**TMEM130 Transmembrane protein 130 in Homo sapiens**

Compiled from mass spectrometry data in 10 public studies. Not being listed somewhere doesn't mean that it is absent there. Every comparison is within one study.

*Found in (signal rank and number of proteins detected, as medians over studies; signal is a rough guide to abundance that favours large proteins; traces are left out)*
- NT2-D1 cells	#2400 of 5000 (1 study)
- dentate gyrus	#3100 of 4900 (1 study)
- prefrontal cortex	#5800 of 8500 (1 study)

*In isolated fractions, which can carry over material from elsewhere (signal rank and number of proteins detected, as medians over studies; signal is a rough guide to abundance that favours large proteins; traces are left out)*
- NB-19 cells, culture medium	#180 of 750 (1 study)

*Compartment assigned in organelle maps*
- lysosome (UniProt gives Golgi)	iNeurons

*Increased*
- IFN-gamma vs untreated — concentrated conditioned medium of human bone marrow-derived multipotent stromal cells cultured in serum-free medium — 2.2-fold (n=4)
- cortical organoids (IDMA medium) vs undifferentiated iPSCs — 10-week cortical organoids differentiated from human induced pluripotent stem cells vs human induced pluripotent stem cells (UCLiOO017-A-1 line) — quantified only in IDMA organoid (n=3)
- replicative senescent vs proliferative — NP-40-soluble fraction of human IMR90 lung fibroblasts — quantified only in Senescent (n=4)
- DMAG-17 (3 days) vs untreated — proliferative early-passage human IMR90 lung fibroblasts — 4.9-fold (n=3)
- replicative senescence vs proliferative cells — human IMR90 lung fibroblasts — quantified only in Senescent (n=4)
- differentiation for 10 days vs undifferentiated, wild type — human SH-SY5Y neuroblastoma cells — quantified only in WT differentiated 10 (n=3)

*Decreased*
- H1N1 (MOI 5, 48 h) vs mock infection — human iPSC-derived (KOLF2.1J) neurons differentiated for 21 days — quantified only in mock 48 h (n=3)
- HSV-1 (MOI 0.1, 5 days) vs mock infection — human iPSC-derived (KOLF2.1J) neurons differentiated for 21 days — quantified only in mock 5 d (n=3)